Q90WF1 (Filamin) in Gallus gallus

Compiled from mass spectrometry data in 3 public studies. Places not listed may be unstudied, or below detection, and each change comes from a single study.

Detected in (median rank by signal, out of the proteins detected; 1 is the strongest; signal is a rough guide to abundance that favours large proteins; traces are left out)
- embryonic fibroblasts	rank 3 of 2300 (1 study)
- chondrogenic micromass culture	rank 310 of 5900 (1 study)
- breast muscle	rank 540 of 1300 (1 study)

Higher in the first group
- chondrogenic micromass cultures from chicken embryonic limb bud chondroprogenitor cells | day 6 vs day 1 of chondrogenic culture | 1.7x (n=3)